# Clostridioides difficile Cupin type-2 domain-containing protein (CD630_18800)

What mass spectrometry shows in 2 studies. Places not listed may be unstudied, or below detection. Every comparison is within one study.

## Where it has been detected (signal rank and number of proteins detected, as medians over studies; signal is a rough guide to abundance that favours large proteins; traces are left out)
- cultured cells [#990 of 1900 (1 study)]

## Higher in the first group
- spores of Clostridioides difficile 630 vs vegetative cells of Clostridioides difficile 630 grown in culture | spores vs vegetative cells | 550-fold (n=3)

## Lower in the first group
- Clostridioides difficile 630 grown anaerobically in mGAM medium | co-culture with Agathobacter rectalis vs mono-culture | quantified only in mono-culture (n=4)